Rattus norvegicus Cannabinoid receptor 1 (Cnr1) [P20272]

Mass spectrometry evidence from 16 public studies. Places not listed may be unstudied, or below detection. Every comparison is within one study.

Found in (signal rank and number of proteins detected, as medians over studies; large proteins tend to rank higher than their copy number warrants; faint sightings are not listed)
• lateral septum	rank 1700 of 3800 (1 study)
• brain	rank 2200 of 5800 (2 studies, 2000 to 2400)
• hippocampus	rank 2100 of 4600 (8 studies, middle half 2000 to 2500)
• neocortex	rank 1900 of 3300 (1 study)
• nucleus accumbens	rank 3000 of 5900 (2 studies, 1800 to 4200)
• frontal cortex	rank 3300 of 5800 (2 studies, 3200 to 3400)
• cerebellum molecular layer	rank 3200 of 5100 (1 study)

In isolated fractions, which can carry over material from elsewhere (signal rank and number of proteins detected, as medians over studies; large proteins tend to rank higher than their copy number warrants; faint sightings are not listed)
• cortical neurons, cell surface	rank 45 of 830 (1 study)